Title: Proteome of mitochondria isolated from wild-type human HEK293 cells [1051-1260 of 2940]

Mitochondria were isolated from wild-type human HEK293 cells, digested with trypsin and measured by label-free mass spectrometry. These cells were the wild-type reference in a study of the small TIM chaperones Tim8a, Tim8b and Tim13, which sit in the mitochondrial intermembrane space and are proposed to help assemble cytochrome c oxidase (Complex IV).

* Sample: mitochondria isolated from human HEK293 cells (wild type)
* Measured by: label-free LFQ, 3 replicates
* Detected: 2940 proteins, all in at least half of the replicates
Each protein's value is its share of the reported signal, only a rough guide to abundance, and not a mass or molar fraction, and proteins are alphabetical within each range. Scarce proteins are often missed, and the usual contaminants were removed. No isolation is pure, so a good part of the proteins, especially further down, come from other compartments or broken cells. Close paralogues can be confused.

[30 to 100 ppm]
Symbol	Description	Usual location
AAAS	Aladin	nucleus and nuclear pore complex
AARS1	Alanine--tRNA ligase, cytoplasmic	cytoplasm and nucleus
ABCF1	ATP-binding cassette sub-family F member 1	cytoplasm and nucleus
ADSL	Adenylosuccinate lyase	
AGPAT5	1-acyl-sn-glycerol-3-phosphate acyltransferase epsilon	endoplasmic reticulum and nucleus
ALDH1A2	Retinal dehydrogenase 2	cytoplasm
ALDH3A2	Aldehyde dehydrogenase family 3 member A2	microsome membrane and endoplasmic reticulum
AP2M1	AP-2 complex subunit mu	cell membrane and membrane
APRT	Adenine phosphoribosyltransferase	cytoplasm
ARHGDIA	Rho GDP-dissociation inhibitor 1	cytoplasm
ARMCX3	Armadillo repeat-containing X-linked protein 3	mitochondrion and cytoplasm
ASNS	Asparagine synthetase [glutamine-hydrolyzing]	
ATP1B1	Sodium/potassium-transporting ATPase subunit beta-1	cell membrane and apical cell membrane
ATP6V1E1	V-type proton ATPase subunit E 1	apical cell membrane and cytoplasmic vesicle
ATPAF2	ATP synthase mitochondrial F1 complex assembly factor 2	mitochondrion
AUH	Methylglutaconyl-CoA hydratase, mitochondrial	mitochondrion
BOLA2	BolA-like protein 2	cytoplasm and nucleus
BTF3	Transcription factor BTF3	cytoplasm and nucleus
CAD	Multifunctional protein CAD	cytoplasm and nucleus
CAP1	Adenylyl cyclase-associated protein 1	cell membrane
CBR4	3-oxoacyl-[acyl-carrier-protein] reductase	mitochondrion
CD276	CD276 antigen	membrane
CDK1	Cyclin-dependent kinase 1	nucleus and cytoplasm
CHCHD10	Coiled-coil-helix-coiled-coil-helix domain-containing protein 10, mitochondrial	mitochondrion
CHDH	Choline dehydrogenase, mitochondrial	mitochondrion
CISD2	CDGSH iron-sulfur domain-containing protein 2	endoplasmic reticulum and mitochondrion
CLYBL	Citramalyl-CoA lyase, mitochondrial	mitochondrion
CMC4	Cx9C motif-containing protein 4	mitochondrion
COLGALT1	Procollagen galactosyltransferase 1	endoplasmic reticulum
COX19	Cytochrome c oxidase assembly protein COX19	cytoplasm and cytosol
COX20	Cytochrome c oxidase assembly protein COX20, mitochondrial	mitochondrion
COX8A	Cytochrome c oxidase subunit 8A, mitochondrial	mitochondrion
CPD	Carboxypeptidase D	cell membrane
CTSZ	Cathepsin Z	lysosome
CTTN	Src substrate cortactin	cytoplasm and cytoskeleton
CUTA	Protein CutA	
DDX1	ATP-dependent RNA helicase DDX1	nucleus and cytoplasm
DECR1	2,4-dienoyl-CoA reductase [(3E)-enoyl-CoA-producing], mitochondrial	mitochondrion
DGLUCY	D-glutamate cyclase, mitochondrial	mitochondrion
DHRS4	Dehydrogenase/reductase SDR family member 4	peroxisome and nucleus
DLG1	Disks large homolog 1	cell membrane and basolateral cell membrane
DMAC1	Distal membrane-arm assembly complex protein 1	mitochondrion
DNAJC19	Mitochondrial import inner membrane translocase subunit TIM14	mitochondrion
DNM2	Dynamin-2	cytoplasm and cytoskeleton
DPYSL3	Dihydropyrimidinase-related protein 3	cytoplasm and cell projection
EEA1	Early endosome antigen 1	cytoplasm and early endosome membrane
EIF3B	Eukaryotic translation initiation factor 3 subunit B	cytoplasm and stress granule
EIF3C/EIF3CL	Eukaryotic translation initiation factor 3 subunit C	cytoplasm
EIF3I	Eukaryotic translation initiation factor 3 subunit I	cytoplasm
ELAVL1	ELAV-like protein 1	cytoplasm and nucleus
EMC1	ER membrane protein complex subunit 1	endoplasmic reticulum
ENDOG	Endonuclease G, mitochondrial	mitochondrion
ERP44	Endoplasmic reticulum resident protein 44	endoplasmic reticulum
EXOG	Nuclease EXOG, mitochondrial	mitochondrion
FABP5	Fatty acid-binding protein 5	cytoplasm and nucleus
FAM210A	Protein FAM210A	membrane and mitochondrion
FARS2	Phenylalanine--tRNA ligase, mitochondrial	mitochondrion
FASTKD3	FAST kinase domain-containing protein 3, mitochondrial	mitochondrion
FDX2	Ferredoxin-2, mitochondrial	mitochondrion
FEN1	Flap endonuclease 1	nucleus and nucleolus
FHL1	Four and a half LIM domains protein 1	cytoplasm and nucleus
FKBP10	Peptidyl-prolyl cis-trans isomerase FKBP10	endoplasmic reticulum
FUS	RNA-binding protein FUS	nucleus
GBA1	Lysosomal acid glucosylceramidase	lysosome
GCN1	Stalled ribosome sensor GCN1	cytoplasm
GDAP1	Ganglioside-induced differentiation-associated protein 1	mitochondrion and cytoplasm
HLA-C	HLA class I histocompatibility antigen, C alpha chain	cell membrane and endoplasmic reticulum
HMGB3	High mobility group protein B3	nucleus and chromosome
HMGCL	Hydroxymethylglutaryl-CoA lyase, mitochondrial	mitochondrion and peroxisome
HMOX2	Heme oxygenase 2	microsome membrane and endoplasmic reticulum
HNRNPF	Heterogeneous nuclear ribonucleoprotein F	nucleus and nucleoplasm
HNRNPH3	Heterogeneous nuclear ribonucleoprotein H3	nucleus
IARS1	Isoleucine--tRNA ligase, cytoplasmic	cytoplasm and cytosol
IKBIP	Inhibitor of nuclear factor kappa-B kinase-interacting protein	endoplasmic reticulum
ILF2	Interleukin enhancer-binding factor 2	nucleus and nucleolus
IMPDH2	Inosine-5'-monophosphate dehydrogenase 2	cytoplasm and nucleus
IQGAP2	Ras GTPase-activating-like protein IQGAP2	
ITPR3	Inositol 1,4,5-trisphosphate-gated calcium channel ITPR3	endoplasmic reticulum and cytoplasmic vesicle
KRAS	GTPase KRas	cell membrane and endomembrane system
LACTB2	Endoribonuclease LACTB2	mitochondrion
LIMA1	LIM domain and actin-binding protein 1	cytoplasm and cell junction
LIPA	Lysosomal acid lipase/cholesteryl ester hydrolase	lysosome
LYRM4	LYR motif-containing protein 4	mitochondrion and nucleus
MANF	Mesencephalic astrocyte-derived neurotrophic factor	secreted and endoplasmic reticulum
MAP1B	Microtubule-associated protein 1B	cytoplasm and cytoskeleton
MAPRE1	Microtubule-associated protein RP/EB family member 1	cytoplasm and cytoskeleton
MARCKSL1	MARCKS-related protein	cytoplasm and cytoskeleton
MARS1	Methionine--tRNA ligase, cytoplasmic	cytoplasm and cytosol
MCUB	Calcium uniporter regulatory subunit MCUb, mitochondrial	mitochondrion
METTL15	12S rRNA N(4)-cytidine methyltransferase METTL15	mitochondrion
METTL17	Ribosome assembly protein METTL17, mitochondrial	mitochondrion
MFN1	Mitofusin-1	mitochondrion and cytoplasm
MLEC	Malectin	endoplasmic reticulum
MOGS	Mannosyl-oligosaccharide glucosidase	endoplasmic reticulum
MPC1	Mitochondrial pyruvate carrier 1	mitochondrion
MPRIP	Myosin phosphatase Rho-interacting protein	cytoplasm and cytoskeleton
MRPL21	Large ribosomal subunit protein bL21m	mitochondrion
MRPL33	Large ribosomal subunit protein bL33m	mitochondrion
MRPL34	Large ribosomal subunit protein bL34m	mitochondrion
MRPS21	Small ribosomal subunit protein bS21m	mitochondrion
MT-ND1	NADH-ubiquinone oxidoreductase chain 1	mitochondrion
MTERF4	Transcription termination factor 4, mitochondrial	mitochondrion
MTFP1	Mitochondrial fission process protein 1	mitochondrion
MTFR1L	Mitochondrial fission regulator 1-like	mitochondrion
MTIF3	Translation initiation factor IF-3, mitochondrial	mitochondrion
MTNAP1	Mitochondrial nucleoid-associated protein 1	mitochondrion
MTO1	5-taurinomethyluridine-[tRNA] synthase subunit MTO1, mitochondrial	mitochondrion
MTX3	Metaxin-3	mitochondrion
MUL1	Mitochondrial ubiquitin ligase activator of NFKB 1	mitochondrion and peroxisome
NACA	Nascent polypeptide-associated complex subunit alpha, muscle-specific form	cytoplasm and nucleus
NCAM1	Neural cell adhesion molecule 1	cell membrane and secreted
NCBP2AS2	Protein NCBP2AS2	
NCLN	BOS complex subunit NCLN	endoplasmic reticulum
NDUFAF5	Arginine-hydroxylase NDUFAF5, mitochondrial	mitochondrion
NDUFB5	NADH dehydrogenase [ubiquinone] 1 beta subcomplex subunit 5, mitochondrial	mitochondrion
NPC1	NPC intracellular cholesterol transporter 1	late endosome membrane and lysosome
NUP205	Nuclear pore complex protein Nup205	nucleus and nuclear pore complex
NUP210	Nuclear pore membrane glycoprotein 210	nucleus and nuclear pore complex
NUP62	Nuclear pore glycoprotein p62	nucleus and nuclear pore complex
OCLN	Occludin	cell membrane and cell junction
OMA1	Metalloendopeptidase OMA1, mitochondrial	mitochondrion
OXSM	3-oxoacyl-[acyl-carrier-protein] synthase, mitochondrial	mitochondrion
P4HA1	Prolyl 4-hydroxylase subunit alpha-1	endoplasmic reticulum
PARS2	Probable proline--tRNA ligase, mitochondrial	mitochondrion
PCM1	Pericentriolar material 1 protein	cytoplasm and cytoskeleton
PDCD6IP	Programmed cell death 6-interacting protein	cytoplasm and cytosol
PDP1	[Pyruvate dehydrogenase [acetyl-transferring]]-phosphatase 1, mitochondrial	mitochondrion
PET100	Protein PET100 homolog, mitochondrial	membrane and mitochondrion
PFAS	Phosphoribosylformylglycinamidine synthase	cytoplasm
PGRMC2	Membrane-associated progesterone receptor component 2	membrane and nucleus
PLOD1	Procollagen-lysine,2-oxoglutarate 5-dioxygenase 1	rough endoplasmic reticulum membrane
PLXNB2	Plexin-B2	cell membrane
PNPO	Pyridoxine-5'-phosphate oxidase	
POLG2	DNA polymerase subunit gamma-2	mitochondrion
PRPF8	Pre-mRNA-processing-splicing factor 8	nucleus
PSMA4	Proteasome subunit alpha type-4	cytoplasm and nucleus
PSMA5	Proteasome subunit alpha type-5	cytoplasm and nucleus
PSMB2	Proteasome subunit beta type-2	cytoplasm and nucleus
PTRHD1	Putative peptidyl-tRNA hydrolase PTRHD1	
QTRT1	Queuine tRNA-ribosyltransferase catalytic subunit 1	cytoplasm and mitochondrion
RAB8A	Ras-related protein Rab-8A	cell membrane and Golgi
RALA	Ras-related protein Ral-A	cell membrane and cleavage furrow
RARS1	Arginine--tRNA ligase, cytoplasmic	cytoplasm and cytosol
RDH14	Retinol dehydrogenase 14	
REEP5	Receptor expression-enhancing protein 5	endoplasmic reticulum and sarcoplasmic reticulum membrane
RNASET2	Ribonuclease T2	secreted and lysosome
RPL13A/RPL13AP3	Large ribosomal subunit protein uL13	cytoplasm
RPL18A	Large ribosomal subunit protein eL20	cytoplasm
RPL21	Large ribosomal subunit protein eL21	cytoplasm and cytosol
RPL22	Large ribosomal subunit protein eL22	cytoplasm
RPL23	Large ribosomal subunit protein uL14	cytoplasm
RPL26	Large ribosomal subunit protein uL24	cytoplasm
RPL29	Large ribosomal subunit protein eL29	cytoplasm
RPL31	Large ribosomal subunit protein eL31	cytoplasm
RPS11	Small ribosomal subunit protein uS17	cytoplasm and nucleus
RPS15	Small ribosomal subunit protein uS19	cytoplasm
RPS15A	Small ribosomal subunit protein uS8	cytoplasm and nucleus
RPS19	Small ribosomal subunit protein eS19	cytoplasm and nucleus
RPS20	Small ribosomal subunit protein uS10	cytoplasm
RPS21	Small ribosomal subunit protein eS21	cytoplasm and cytosol
RPS25	Small ribosomal subunit protein eS25	cytoplasm
RPS28	Small ribosomal subunit protein eS28	cytoplasm and cytosol
RPS7	Small ribosomal subunit protein eS7	cytoplasm and cytoskeleton
RPS8	Small ribosomal subunit protein eS8	cytoplasm and membrane
RPS9	Small ribosomal subunit protein uS4	cytoplasm and nucleus
RTN3	Reticulon-3	endoplasmic reticulum and Golgi
RUVBL1	RuvB-like 1	nucleus and nucleoplasm
SACM1L	Phosphatidylinositol-3-phosphatase SAC1	endoplasmic reticulum and Golgi
SAFB	Scaffold attachment factor B1	nucleus
SCAMP3	Secretory carrier-associated membrane protein 3	membrane
SCARB1	Scavenger receptor class B member 1	cell membrane and membrane
SCPEP1	Retinoid-inducible serine carboxypeptidase	secreted
SDF4	45 kDa calcium-binding protein	Golgi and cytoplasm
SDR39U1	Epimerase family protein SDR39U1	
SEPTIN11	Septin-11	cytoplasm and cytoskeleton
SEPTIN2	Septin-2	cytoplasm and cytoskeleton
SGSH	N-sulphoglucosamine sulphohydrolase	lysosome
SKP1	S-phase kinase-associated protein 1	
SLC25A20	Mitochondrial carnitine/acylcarnitine carrier protein	mitochondrion
SLC25A21	Mitochondrial 2-oxodicarboxylate carrier	mitochondrion
SLC25A22	Mitochondrial glutamate carrier 1	mitochondrion
SLC2A1	Solute carrier family 2, facilitated glucose transporter member 1	cell membrane and melanosome
SMC3	Structural maintenance of chromosomes protein 3	nucleus and chromosome
SMDT1	Essential MCU regulator, mitochondrial	mitochondrion
SPRYD4	SPRY domain-containing protein 4	
SRPRA	Signal recognition particle receptor subunit alpha	endoplasmic reticulum
ST13/ST13P5/ST13P4	Hsc70-interacting protein	cytoplasm
STRAP	Serine-threonine kinase receptor-associated protein	cytoplasm and nucleus
STX12	Syntaxin-12	endosome membrane and Golgi
STX7	Syntaxin-7	early endosome membrane
TBCA	Tubulin-specific chaperone A	cytoplasm and cytoskeleton
THEM4	Acyl-coenzyme A thioesterase THEM4	cell membrane and cell projection
TIMM10B	Mitochondrial import inner membrane translocase subunit Tim10 B	mitochondrion
TM9SF3	Transmembrane 9 superfamily member 3	membrane
TMED9	Transmembrane emp24 domain-containing protein 9	endoplasmic reticulum and Golgi
TMEM11	Transmembrane protein 11, mitochondrial	mitochondrion
TMEM160	Transmembrane protein 160	mitochondrion
TMEM43	Transmembrane protein 43	endoplasmic reticulum and nucleus
TMEM70	Transmembrane protein 70, mitochondrial	mitochondrion
TPM4	Tropomyosin alpha-4 chain	cytoplasm and cytoskeleton
TSPAN6	Tetraspanin-6	membrane
TUBA1C	Tubulin alpha-1C chain	cytoplasm and cytoskeleton
TXNDC12	Thioredoxin domain-containing protein 12	endoplasmic reticulum
UBE2L3/UBE2L5	Ubiquitin-conjugating enzyme E2 L3	nucleus and cytoplasm
UBE2N/UBE2NL	Ubiquitin-conjugating enzyme E2 N	nucleus and cytoplasm
UFL1	E3 UFM1-protein ligase 1	endoplasmic reticulum and cytoplasm
UQCC4	Ubiquinol-cytochrome c reductase complex assembly factor 4	mitochondrion
VAMP3	Vesicle-associated membrane protein 3	early endosome membrane and recycling endosome membrane
VARS1	Valine--tRNA ligase	
YARS1	Tyrosine--tRNA ligase, cytoplasmic	cytoplasm and nucleus